== ABI1 (Abl interactor 1) in Macaca mulatta [F7C4B0] ==

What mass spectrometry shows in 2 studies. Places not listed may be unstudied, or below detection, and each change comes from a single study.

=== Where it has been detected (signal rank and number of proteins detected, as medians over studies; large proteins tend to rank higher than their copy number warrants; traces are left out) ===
- hippocampus [#730 of 5800 (1 study)]
- supramarginal gyrus [#890 of 6200 (1 study)]
- frontal pole [#1000 of 6000 (1 study)]
- superior temporal gyrus [#1100 of 6000 (1 study)]
- hypothalamus [#1300 of 6100 (1 study)]
- lung [#1300 of 6200 (1 study)]
- cecum [#1500 of 6500 (1 study)]
- entorhinal cortex [#680 of 1300 (1 study)]
- thymus [#1600 of 6800 (1 study)]
- aortic arch [#1600 of 4800 (1 study)]
- ileocecum [#1700 of 5300 (1 study)]
- facial skin [#1300 of 3400 (1 study)]
- stomach [#1900 of 6600 (1 study)]
- kidney [#1800 of 5900 (1 study)]
- fallopian tube [#1900 of 6400 (1 study)]
- duodenum [#2000 of 5900 (1 study)]
- femoral vein [#1500 of 3300 (1 study)]
- pancreas [#2000 of 5300 (1 study)]
- uterus [#2000 of 4800 (1 study)]
- skin of back [#2200 of 5300 (1 study)]
- adrenal gland [#2500 of 7100 (1 study)]
- spleen [#2400 of 6400 (1 study)]
- thyroid gland [#2200 of 5000 (1 study)]
- carotid artery [#2300 of 4500 (1 study)]
- ovary [#2400 of 4400 (1 study)]
- femoral artery [#2200 of 3500 (1 study)]
- pituitary gland [#3500 of 7200 (1 study)]
- liver [#2900 of 4900 (1 study)]